== Danio rerio Mitochondrial import receptor subunit TOM22 homolog (tomm22) [Q6IQJ1] ==

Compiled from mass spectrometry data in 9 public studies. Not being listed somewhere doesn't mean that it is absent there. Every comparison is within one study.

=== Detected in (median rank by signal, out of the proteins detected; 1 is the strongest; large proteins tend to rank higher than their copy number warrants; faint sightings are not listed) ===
- heart atrium; no. 260 of 830 (1 study)
- endothelial cells; no. 560 of 2000 (1 study)
- embryo; no. 1100 of 3800 (1 study)
- ventricle; no. 1600 of 5000 (1 study)
- heart; no. 810 of 1200 (1 study)
- PAC2 cells; no. 1900 of 6400 (1 study)
- atrium; no. 1800 of 5300 (1 study)
- liver; no. 2400 of 5200 (1 study)
- larval trunk; no. 3100 of 5700 (1 study)
- sperm; no. 3000 of 4700 (1 study)

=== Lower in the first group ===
- day 18 (early stationary phase) vs day 7 (mid-exponential phase) [zebrafish PAC2 embryonic cell line cultured cells]: 1.6x (n=3)